== Sus scrofa ANXA8 – Annexin ==

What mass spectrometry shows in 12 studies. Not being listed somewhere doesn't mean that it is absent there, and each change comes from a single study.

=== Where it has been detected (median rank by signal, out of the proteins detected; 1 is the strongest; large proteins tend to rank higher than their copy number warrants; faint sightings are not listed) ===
- IPEC-J2 cells | no. 10 of 2000 (1 study)
- IPEC-J2 cells (Sus scrofa with Salmonella enterica) | no. 13 of 2100 (1 study)
- anterior pituitary cells | no. 75 of 6400 (1 study)
- pancreatic ductal organoids | no. 460 of 8300 (1 study)
- articular cartilage | no. 120 of 520 (1 study)
- bladder urothelium | no. 170 of 490 (1 study)
- vocal fold | no. 410 of 1600 (1 study)
- endometrium | no. 1800 of 5100 (1 study)
- breast | no. 1200 of 2200 (1 study)
- distal colon | no. 1800 of 3200 (1 study)
- left atrium | no. 3600 of 5200 (1 study)
- lung | no. 4000 of 6100 (1 study)

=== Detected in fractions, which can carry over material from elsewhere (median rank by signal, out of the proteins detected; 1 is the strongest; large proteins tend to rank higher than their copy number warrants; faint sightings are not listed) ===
- seminal plasma, extracellular vesicles | no. 330 of 1200 (1 study)